HSPB6 – Alpha-crystallin A chain, Felis catus

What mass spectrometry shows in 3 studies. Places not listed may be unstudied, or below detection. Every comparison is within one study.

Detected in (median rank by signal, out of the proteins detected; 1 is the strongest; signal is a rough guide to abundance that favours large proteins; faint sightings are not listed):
  skeletal muscle | rank 15 of 2100 (1 study)
  connective tissue | rank 300 of 1800 (1 study)
  brain | rank 750 of 1300 (1 study)
  renal medulla | rank 1200 of 2400 (1 study)